== COL8A1 – Collagen alpha-1(VIII) chain in Homo sapiens ==

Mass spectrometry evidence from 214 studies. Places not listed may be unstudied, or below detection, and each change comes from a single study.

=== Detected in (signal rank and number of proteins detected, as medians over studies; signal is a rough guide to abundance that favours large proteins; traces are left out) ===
  arterial media [rank 8 of 670 (1 study)]
  gastric tumor stroma [rank 41 of 1500 (1 study)]
  meninges [rank 90 of 3100 (1 study)]
  carotid atherosclerotic plaque [rank 140 of 4400 (1 study)]
  thoracic aorta [rank 210 of 6800 (1 study)]
  retinal pigment epithelium [rank 320 of 7100 (1 study)]
  temporal artery [rank 270 of 4200 (1 study)]
  gastric tumor tissue immune cells [rank 180 of 1600 (1 study)]
  occipital artery [rank 310 of 4200 (1 study)]
  bone marrow-derived mesenchymal stromal cells [rank 140 of 650 (1 study)]
  cultured adipocytes [rank 450 of 6000 (1 study)]
  fibroblastic foci [rank 280 of 2000 (2 studies, 73 to 490)]
  endothelial colony forming cells [rank 630 of 8300 (1 study)]
  cardiac fibroblasts [rank 400 of 3200 (2 studies, 330 to 480)]
  palmar fascia [rank 94 of 160 (1 study)]
  intracranial artery [rank 150 of 420 (1 study)]
  olfactory mucosa [rank 450 of 3300 (1 study)]
  alveolar type 2 epithelial cells [rank 410 of 2600 (1 study)]
  iPSC-derived retinal pigment epithelium [rank 720 of 7600 (1 study)]
  epiretinal membrane [rank 310 of 1200 (1 study)]
  nucleus pulposus [rank 270 of 830 (1 study)]
  heart [rank 660 of 4200 (3 studies, 260 to 1100)]
  iPSC-derived endothelial cells [rank 850 of 6700 (1 study)]
  blood outgrowth endothelial cells [rank 1000 of 8300 (1 study)]
  trigeminal ganglion [rank 530 of 2300 (1 study)]
  inner annulus fibrosus [rank 350 of 970 (1 study)]
  NP/inner annulus fibrosus [rank 360 of 990 (1 study)]
  femoral artery [rank 690 of 3600 (1 study)]
  cholangiocytes [rank 1000 of 7500 (1 study)]
  pancreatic tumor stroma [rank 530 of 1900 (1 study)]
  pancreatic stroma [rank 890 of 5300 (1 study)]
  alveoli [rank 460 of 1400 (1 study)]
  ARPE-19 cells [rank 1200 of 8300 (1 study)]
  liver endothelial cells [rank 1200 of 8400 (1 study)]
  myocardium [rank 690 of 2800 (1 study)]
  lung tumor [rank 1100 of 6600 (3 studies, 590 to 3600)]
  coronary artery [rank 400 of 880 (1 study)]
  right atrial appendage [rank 850 of 3900 (1 study)]
  bone marrow stromal cells [rank 720 of 2800 (2 studies, 620 to 820)]
  endometrial stromal cells [rank 490 of 1300 (1 study)]
  carotid artery [rank 670 of 2200 (1 study)]
  outer annulus fibrosus [rank 560 of 1500 (1 study)]
  synovial fibroblasts [rank 1000 of 4100 (2 studies, 750 to 1300)]
  osteoblasts [rank 1400 of 7100 (1 study)]
  skin fibroblasts [rank 1200 of 5100 (4 studies, 220 to 2100)]
  iPSC-derived astrocytes [rank 1400 of 6900 (3 studies, 170 to 2300)]
  valve interstitial cells [rank 1500 of 7600 (1 study)]
  fibroblasts [rank 1500 of 6800 (5 studies, 1000 to 4200)]
  small airway [rank 940 of 2600 (1 study)]
  astrocytes (Homo sapiens with Human immunodeficiency virus 1 with Severe acute respiratory syndrome coronavirus 2) [rank 1400 of 5600 (1 study)]
  mature scar [rank 700 of 1400 (1 study)]
  astrocytes (Homo sapiens with Severe acute respiratory syndrome coronavirus 2) [rank 1400 of 5600 (1 study)]
  bone marrow mesenchymal progenitor cells [rank 1100 of 3500 (1 study)]
  ovarian carcinoma [rank 1300 of 4400 (1 study)]
  neuroepithelial stem cells [rank 1200 of 3200 (1 study)]
  coronary artery endothelial cells [rank 1300 of 3900 (4 studies, 410 to 1900)]
  thyroid gland [rank 1300 of 4100 (2 studies, 1100 to 1600)]
  astrocytes [rank 1400 of 4800 (2 studies, 1300 to 1600)]
  colorectal tumor [rank 1900 of 8000 (2 studies, 1600 to 2200)]
  bone marrow mesenchymal stromal cells [rank 1500 of 4800 (2 studies, 950 to 2100)]
  menstrual blood-derived mesenchymal stem cells [rank 780 of 1300 (1 study)]
  Tig120 fibroblasts [rank 1300 of 3500 (1 study)]
  breast [rank 770 of 1200 (1 study)]
  epithelium overlying fibroblastic foci [rank 1200 of 2500 (1 study)]
  RPE1 cells [rank 1300 of 3000 (2 studies, 200 to 2400)]
  lung microvascular endothelial cells [rank 1600 of 4600 (1 study)]
  honeycomb cyst airway [rank 1500 of 3500 (1 study)]
  pericytes [rank 2000 of 6500 (1 study)]
  dermal microvascular endothelial cells [rank 2100 of 6500 (1 study)]
  cardiac organoids [rank 1800 of 5100 (2 studies, 1500 to 2200)]
  lung alveoli [rank 1100 of 1700 (1 study)]
  infrarenal aorta [rank 1300 of 2300 (1 study)]
  cardiac endothelial cells [rank 2400 of 8400 (1 study)]
  aortic valve [rank 1600 of 3800 (1 study)]
  aortic endothelial cells [rank 2100 of 6100 (2 studies, 1100 to 3200)]
  aortic smooth muscle cells [rank 2000 of 5300 (1 study)]
  dermal fibroblasts [rank 2000 of 5300 (8 studies, middle half 250 to 2300)]
  mesenchymal stem cells [rank 1900 of 4800 (4 studies, 1300 to 3900)]
  hTERT RPE-1 cells [rank 2000 of 4900 (2 studies, 830 to 3100)]
  skull [rank 1600 of 3300 (1 study)]
  3D bone model [rank 1700 of 3300 (1 study)]
  pericytes (Homo sapiens with Human immunodeficiency virus 1 with Severe acute respiratory syndrome coronavirus 2) [rank 2400 of 6500 (1 study)]
  skin [rank 1900 of 4200 (2 studies, 760 to 3100)]
  dental pulp stem cells [rank 2000 of 4400 (1 study)]
  pancreatic tumor [rank 2700 of 8200 (2 studies, 1700 to 3700)]
  myoblasts [rank 1800 of 3400 (1 study)]
  left ventricle myocardium [rank 1600 of 2800 (1 study)]
  iPSC-derived astrocytes (Homo sapiens with JC polyomavirus) [rank 2700 of 7600 (1 study)]
  hepatic stellate cells [rank 2500 of 6400 (1 study)]
  urinary bladder [rank 2100 of 4600 (1 study)]
  differentiated neurons [rank 1800 of 3200 (1 study)]
  lung [rank 2500 of 5900 (4 studies, 790 to 5200)]
  pericytes (Homo sapiens with Severe acute respiratory syndrome coronavirus 2) [rank 2600 of 6500 (1 study)]
  craniopharyngioma [rank 2000 of 3600 (1 study)]
  kidney [rank 1800 of 2900 (1 study)]
  myoblasts (Homo sapiens with Zika virus) [rank 1900 of 3300 (1 study)]
  HUVEC [rank 2800 of 6500 (5 studies, 1800 to 3400)]
  brain endothelial cells [rank 3200 of 8500 (1 study)]
  MDA-MB-231 cells [rank 2800 of 6400 (4 studies, 1300 to 3800)]
  pancreas [rank 2900 of 6400 (1 study)]
  cardiac microtissue [rank 2200 of 3300 (1 study)]
  bone marrow mesenchymal stem cells [rank 3200 of 7100 (1 study)]
  choroid plexus organoids [rank 3000 of 6300 (1 study)]
  cerebral organoids [rank 3100 of 6100 (1 study)]
  hCMEC/D3 cells [rank 2200 of 3200 (1 study)]
  proximal tubular epithelial cells [rank 3100 of 6400 (1 study)]
  kidney tubulointerstitium [rank 3300 of 6800 (1 study)]
  SUM159PT cells [rank 3200 of 6400 (3 studies, 1700 to 4000)]
  skull bone marrow [rank 2700 of 4300 (1 study)]
  soleus muscle [rank 3200 of 5800 (1 study)]
  liver spheroids [rank 3200 of 5900 (1 study)]
  kidney tubular epithelial cells [rank 4100 of 9200 (1 study)]
  1BR3-hTERT cells [rank 3800 of 7400 (1 study)]
  umbilical vein endothelial cells [rank 3500 of 6300 (2 studies, 2500 to 4500)]
  HFFF2 cells [rank 3700 of 6700 (1 study)]
  myotubes [rank 3200 of 4800 (1 study)]
  pancreatic neuroendocrine neoplasm [rank 4000 of 7000 (1 study)]
  interventricular septum [rank 3600 of 5400 (1 study)]
  HPNE cells [rank 3400 of 4900 (1 study)]
  fibroblasts (Homo sapiens with Murine respirovirus) [rank 4200 of 7300 (1 study)]
  gingival fibroblasts (Homo sapiens with Human alphaherpesvirus 1) [rank 3500 of 5200 (1 study)]
  liver sinusoidal endothelial cells [rank 4000 of 6800 (1 study)]
  liver metastasis [rank 4100 of 7000 (1 study)]
  TIG-3 cells [rank 4000 of 6700 (1 study)]
  fibroblasts (Homo sapiens with Human betaherpesvirus 5) [rank 4300 of 6900 (1 study)]
  tumor [rank 4200 of 6200 (1 study)]
  metastatic pancreatic ductal adenocarcinoma tumor [rank 4400 of 7000 (1 study)]
  ovarian tumor [rank 4400 of 6800 (2 studies, 4100 to 4700)]
  lung endothelial cells [rank 4900 of 8500 (1 study)]
  renal proximal tubular epithelial cells [rank 4300 of 6400 (1 study)]
  giant cell tumor of bone cells [rank 4500 of 7000 (1 study)]
  renal proximal tubular epithelial cells (Homo sapiens with BK polyomavirus) [rank 4400 of 6400 (1 study)]
  kidney endothelial cells [rank 5100 of 8500 (1 study)]
  osteosarcoma cells [rank 4700 of 7100 (1 study)]
  SaOS-2 cells [rank 4800 of 7000 (1 study)]
  head and neck squamous cell carcinoma tumor [rank 6300 of 9200 (1 study)]
  Merkel cell carcinoma xenograft tumor (Homo sapiens with Mus musculus) [rank 7400 of 11000 (1 study)]

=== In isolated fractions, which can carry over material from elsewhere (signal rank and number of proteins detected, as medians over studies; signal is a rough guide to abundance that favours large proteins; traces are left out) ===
  iPSC-derived cardiac fibroblast matrix, decellularized extracellular matrix [rank 110 of 5700 (1 study)]
  stem cells from human exfoliated deciduous teeth, culture medium [rank 72 of 2100 (1 study)]
  lung, insoluble fraction [rank 80 of 1400 (1 study)]
  T24 cells, extracellular matrix [rank 72 of 880 (1 study)]
  WI-26 fibroblasts, culture medium [rank 130 of 2000 (1 study)]
  palmar fascia, decellularized extracellular matrix [rank 70 of 430 (1 study)]
  skin, amyloid fibril extract [rank 150 of 1900 (1 study)]
  RPE-1 cells, cell-derived extracellular matrix [rank 130 of 1200 (1 study)]
  lung, extracellular matrix [rank 92 of 320 (1 study)]
  ASC52telo cells, extracellular vesicles [rank 350 of 3700 (1 study)]
  bone marrow mesenchymal stromal cells, culture medium [rank 260 of 1900 (1 study)]
  adipocytes, culture medium [rank 250 of 1600 (1 study)]
  bone marrow mesenchymal stem cells, culture medium [rank 200 of 870 (1 study)]
  glioblastoma cells, mitochondria-associated membranes [rank 590 of 7500 (1 study)]
  aorta, heparin cation exchange peak [rank 320 of 1900 (1 study)]
  engineered vascular tissue, ECM-enriched extract (guanidine) [rank 670 of 7800 (1 study)]
  dental pulp stem cells, culture medium [rank 380 of 2300 (1 study)]
  aorta, anion exchange late peak [rank 280 of 1200 (1 study)]
  aorta, anion exchange early peak [rank 280 of 1200 (1 study)]
  cancer-associated fibroblasts, culture medium [rank 580 of 4100 (1 study)]
  IMR-90 cells, lysosomes [rank 360 of 1300 (1 study)]
  mesenchymal stromal cells, extracellular vesicles [rank 470 of 2200 (1 study)]
  aorta, whole extract [rank 350 of 1200 (1 study)]
  RPE1 cells, DNA-protein cross-links [rank 490 of 2200 (1 study)]
  ARPE-19 cells, extracellular vesicles [rank 440 of 1700 (1 study)]
  HUVEC, extracellular matrix deposit [rank 470 of 1700 (1 study)]
  HUVEC, culture medium [rank 650 of 3100 (1 study)]
  MDA-MB-231 cells, culture medium [rank 680 of 3000 (1 study)]
  engineered vascular tissue, soluble extract [rank 1600 of 8100 (1 study)]

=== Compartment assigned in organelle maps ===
  plasma membrane [MRC-5 cells]
  lysosome (UniProt gives secreted and extracellular space) [fibroblasts]

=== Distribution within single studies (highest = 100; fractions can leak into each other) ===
  thyroid cancer cells 100, central nervous system cancer cell lines 44, pleura cancer cell lines 42, urinary tract cancer cells 11, down to prostate cancer cell lines 6
  hCMEC/D3 cells plasma membrane 100, hCMEC/D3 cells crude membranes 87, HBMEC/ciB cells crude membranes 28, HBMEC/ciB cells plasma membrane 27
  HCC1569 cells 100, BT-549 cells 16, LCC2 cells 13, HCC1954 cells 13, down to MCF7 cells 10
  MDA-MB-231 cells 100, HCC1599 cells 28, HCC1937 cells 27, MDA-MB-468 cells 26, down to HCC2157 cells 22
  iPSC-derived endothelial cells 100, HUVEC 22
  RPE1 cells 100, U2OS cells 6, HEK293T cells 1, HCT116 cells 1
  cancer-associated fibroblasts culture medium 100, colorectal cancer cell lines culture medium 33, lung cancer cell lines culture medium 19, pancreatic cancer cell lines culture medium 16
  astrocytes 100, GIN31 cells 28, GIN8 cells 18
  astrocytes membranes 100, GIN31 cells membranes 50, GIN8 cells membranes 32
  gastric tumor stroma 100, gastric tumor tissue immune cells 12
  fractions of aorta: anion exchange early peak 100, anion exchange late peak 70, whole extract 47
  fractions of aorta: heparin cation exchange peak 100, whole extract 71, anion exchange late peak 29
  fractions of MDA-MB-231 cells: small extracellular vesicles 100, large extracellular vesicles 30, motile vesicles 30, blebbisomes 19

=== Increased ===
  albumin-depleted amniotic fluid from pregnant women; about 31-33 weeks vs about 26 weeks of gestation: 1.5x (n=7)
  extracellular vesicles isolated from human amniotic fluid; term vs second trimester gestation: 39x (n=6)
  human ASC/TERT1 adipose-derived mesenchymal stem cells carrying an empty vector; osteogenic induction for 14 days vs growth medium (day 0), mock control cells: 5.5x (n=3)
  human ASC/TERT1 adipose-derived mesenchymal stem cells carrying a control shRNA vector; osteogenic induction for 14 days vs growth medium (day 0), control shRNA cells: 3.7x (n=3)
  cultured human brain endothelial cells; interferon gamma vs untreated: 2.2x (n=3)
  human Calu-3 lung adenocarcinoma cells; alpha variant SARS-CoV-2 (7 days) vs not infected: 1.3x (n=3)
  primary human coronary artery endothelial cells cultured for 7 days; 1% O2 vs 20% O2 for 7 days: 2.1x (n=5)
  human CRL-1620 brain cancer cells; Plasmax vs EMEM culture medium: 2.1x (n=3)
  cultured human cells; FBL knockdown vs scrambled control, 96 h: 1.6x (n=3)
  human neocortex-derived neuroepithelial stem cell cultures; 60 days of differentiation vs undifferentiated stem cells: 4x (n=3)
  human neocortex-derived neuroepithelial stem cell cultures; 90 days of differentiation vs undifferentiated stem cells: 3.5x (n=3)
  human neocortex-derived neuroepithelial stem cell cultures; 120 days of differentiation vs undifferentiated stem cells: 2x (n=2)
  embryoid bodies differentiated from human H9 embryonic stem cells vs human H9 embryonic stem cells; embryoid body differentiation vs undifferentiated stem cells: 3.6x (n=3)
  microdissected parenchymal regions of pancreas from pancreatic ductal adenocarcinoma patients; neoplastic parenchyma vs histologically healthy acinar parenchyma: 3x (n=9)
  formalin-fixed paraffin-embedded endomyocardial biopsies from human heart; ATTR amyloidosis vs AL amyloidosis: 1.7x (n=28)
  NP-40-insoluble fraction of human IMR90 lung fibroblasts; replicative senescent vs proliferative: 1.5x (n=4)
  proliferative early-passage human IMR90 lung fibroblasts; Inflachromene (5 days) vs untreated: 2.2x (n=3)
  proliferative early-passage human IMR90 lung fibroblasts; DMAG-17 (3 days) vs untreated: 2.1x (n=3)
  proliferative early-passage human IMR90 lung fibroblasts; serum starvation (0.01% FBS, 1 day) vs complete medium: 2.8x (n=3)
  human IMR90 lung fibroblasts; replicative senescence vs proliferative cells: 1.5x (n=4)
  decellularized extracellular matrix deposited by iPSC-derived cardiac fibroblasts; pro-fibrotic conditions (no bFGF, higher seeding density) vs control (bFGF): 2.4x (n=3)
  human iPSC-derived cardiomyocytes; day 60 vs day 5 of maturation, cTnC D65A mutant: quantified only in D65A day 60 flat (n=3)
  human induced pluripotent stem cells differentiated into keratinocytes in culture; passage 0 vs day 17 of differentiation: quantified only in Passage 0 (n=5)
  lung tissue of non-small cell lung cancer patients; lung tumor vs normal tumor-adjacent tissue: 1.8x (n=25)
  airway cells laser-microdissected from human lung tissue sections; fibrotic uninvolved airways vs non-fibrotic control airways: quantified only in Fibrotic uninvolved (n=6)
  human LX2 hepatic stellate cells; A-83-01 vs no inhibitor, both with TGFb: 1.7x (n=3)
  human MCF10A cells; TGF-β1 (10 days) vs untreated: 2.6x (n=2)
  human MDA-MB-231 breast cancer cells; palbociclib (7 days) vs DMSO, in serum-containing medium: 2.1x (n=2)
  human MDA-MB-231 breast cancer cells; palbociclib (7 days) vs DMSO, serum-free medium for the last 24 h: 2.5x (n=3)
  primary human myotubes differentiated in culture from skeletal muscle myoblasts in serum-free medium; IGF1 supplementation vs none, day 8 of differentiation: 2.5x (n=4)
  conditioned medium of immortalized Duchenne muscular dystrophy human myotubes; TGFb1 (20 ng/ml, 5 h) vs untreated, both with control siRNA: 2.1x (n=3)
  conditioned medium of placenta-derived mesenchymal stromal cells from human donors; IL-1β priming vs unprimed: 2.1x (n=3)
  human ReNcell neural stem cells differentiated into neurons; day 18 vs day 0 of neuronal induction, 2D culture: 2.1x (n=2)
  human RPE1 cells arrested in G1 with palbociclib; palbociclib 6 days vs 2 days: 1.5x (n=3)
  in vitro differentiated human SGBS adipocytes; 10 µM TBBPA vs DMSO (8 days): 1.6x (n=4)

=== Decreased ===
  conditioned medium of human adipocytes differentiated in culture from adipose-derived stem cells; HSL siRNA knockdown vs control GFP siRNA: 1.6x (n=8)
  adrenal gland tissue from children; adrenocortical tumour vs normal adrenal tissue: 4.3x (n=32)
  albumin-depleted amniotic fluid from pregnant women; about 26 weeks vs about 20 weeks of gestation: 2.2x (n=7)
  concentrated conditioned medium of human bone marrow-derived multipotent stromal cells cultured in serum-free medium; CHIR99021 plus IFN-gamma vs untreated: 1.8x (n=4)
  concentrated conditioned medium of human bone marrow-derived multipotent stromal cells cultured in serum-free medium; CHIR99021 plus IFN-gamma vs IFN-gamma alone: 1.7x (n=4)
  normal human dermal fibroblasts cultured in vitro; conversion into adipocyte-like cells vs non-converted fibroblasts: 2.2x (n=6)
  human HMC3 microglial cells; narciclasine (24 h) vs DMSO: 1.6x (n=3)
  human HMC3 microglial cells; Torin2 (24 h) vs DMSO: 1.8x (n=3)
  human induced pluripotent stem cells 201B7 vs human dermal fibroblasts HDF1388 in culture; iPSC 201B7 vs parental dermal fibroblasts: quantified only in Fibroblasts (n=3)
  infrarenal abdominal aorta tissue from human adults; aneurysm tissue without thrombus vs control aorta: 3.5x (n=5)
  human JMSU1 bladder cancer cells; erdafitinib-resistant vs parental: 3.4x (n=3)
  early-stage non-small cell lung cancer tumours; large cell neuroendocrine carcinoma vs adenocarcinoma: 1.6x (n=10)
  WHO grade I meningioma tumour tissue from patients; formalin-fixed paraffin-embedded vs fresh frozen preservation: 3.6x (n=8)
  human induced pluripotent stem cell-derived retinal pigment epithelium monolayers; 12 h after enzymatic dissociation vs undissociated monolayer: 2.1x (n=3)
  human induced pluripotent stem cell-derived retinal pigment epithelium monolayers; 48 h after enzymatic dissociation vs undissociated monolayer: 2.6x (n=3)
  human RPE1 cells arrested in G1 with palbociclib; enlarged cells vs contact-inhibited cells, both in palbociclib for 6 days: 1.6x (n=3)
  in vitro differentiated human SGBS adipocytes; 10 µM TBBPS vs DMSO (4 days): 1.7x (n=4)
  in vitro differentiated human SGBS adipocytes; rosiglitazone vs DMSO (8 days): 1.7x (n=3)
  in vitro differentiated human SGBS adipocytes; 10 µM TCBPS vs DMSO (8 days): 1.6x (n=4)
  human SUM159 breast cancer cells; MZ1-resistant vs parental: 16x (n=4)
  primary human umbilical vein endothelial cells (HUVEC); 1 mM glyoxal (48 h) vs untreated: 2.2x (n=4)
  human UM-Chor1 chordoma cells expressing Cas9; TBXT-inhibiting DARPin D4 vs control DARPin E3_5, both with non-targeting sgRNA: 3.7x (n=3)
  human UM-Chor1 chordoma cells expressing Cas9; TBXT-inhibiting DARPin D4 vs control DARPin E3_5, both with IGFBP3 knockout: 4.2x (n=3)
  tissue-engineered human veins; reconditioning with whole blood vs decellularized: 2.1x (n=15)

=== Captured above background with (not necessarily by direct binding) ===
  streptavidin bead pull-downs from lysates of differentiated human KM571 muscle cells; tcDNA TSB-C1 pull-down vs beads alone: quantified only in tcDNA TSB-C1 (n=3)
  streptavidin bead pull-downs from lysates of differentiated human KM571 muscle cells; tcDNA TSB-T3 pull-down vs beads alone: quantified only in tcDNA TSB-T3 (n=3)
  streptavidin pull-downs of glycan-crosslinked ligand-receptor complexes from human pancreatic stellate cells (PSC line); PLAU pull-down vs BSA control: 3.4x (n=3)

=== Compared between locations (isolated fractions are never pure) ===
  guanidine-HCl extracts of thoracic aortic aneurysm tissue from patients; anion exchange early peak vs protein extract: 2.1x higher (n=3)
  Homo sapiens culture medium; CAF secretome vs colorectal cancer cell secretome: 3.4x higher (n=9)
  Homo sapiens cardiac progenitor cells extracellular vesicles; P1 subpopulation vs unfractionated bulk sEVs: 2.8x lower (n=4)
  laser-capture microdissected formalin-fixed lung tissue from humans; epithelium overlying fibroblastic foci vs IPF alveoli: 3.3x lower (n=11)
  laser-capture microdissected formalin-fixed lung tissue from humans; fibroblastic foci vs IPF alveoli: 11x higher (n=12)
  Homo sapiens plasma membrane; HBMEC/ciB vs hCMEC/D3 plasma membrane: 3.6x lower (n=3)
  Homo sapiens; hepatic stellate cells vs hepatocytes: quantified only in Stellate cells (n=3)
  laser-microdissected formalin-fixed paraffin-embedded lung sections from people with idiopathic pulmonary fibrosis; blood vessels vs alveoli: 6.1x higher (n=3)
  extracellular vesicles from human MDA-MB-231 breast cancer cells; MoVes vs small EVs: 3.3x lower (n=3)
  Homo sapiens; stroma vs tumor epithelium: 10x higher (n=15)
  Homo sapiens; subacromial bursa vs supraspinatus tendon: 4.6x lower (n=7)
  Homo sapiens; fibroblast-like synoviocytes vs mesenchymal stromal cells: 1.7x lower (n=5)
  Homo sapiens trophectoderm stem cells; extracellular vesicles vs whole cell lysate: quantified only in EVs (n=6)